Candida albicans SEC11 – Signal peptidase complex catalytic subunit SEC11

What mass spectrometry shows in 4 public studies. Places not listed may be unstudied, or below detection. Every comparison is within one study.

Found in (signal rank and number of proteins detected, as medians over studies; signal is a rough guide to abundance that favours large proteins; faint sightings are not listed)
cultured cells [rank 1500 of 3600 (3 studies, 1400 to 2000)]
bone marrow-derived macrophages (Mus musculus with Candida albicans) [rank 4400 of 9300 (1 study)]

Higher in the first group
Lee medium vs YNB minimal medium, in Candida albicans SC5314 cells: 2.4-fold (n=4)
Spider medium vs YNB minimal medium, in Candida albicans SC5314 cells: 2.4-fold (n=4)